## Gallus gallus Protein GOLM2 (GOLM2) [Q5ZKQ5]

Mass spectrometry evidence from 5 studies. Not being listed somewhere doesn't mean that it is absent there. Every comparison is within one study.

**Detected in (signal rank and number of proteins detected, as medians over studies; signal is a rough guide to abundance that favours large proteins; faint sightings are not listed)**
  DT40 cells	rank 1400 of 6100 (1 study)
  bursa of Fabricius (Gallus gallus with Reticuloendotheliosis virus)	rank 1600 of 5600 (1 study)
  DF-1 cells	rank 1800 of 2800 (1 study)
  brain	rank 2700 of 6300 (1 study)
  liver	rank 3700 of 5300 (1 study)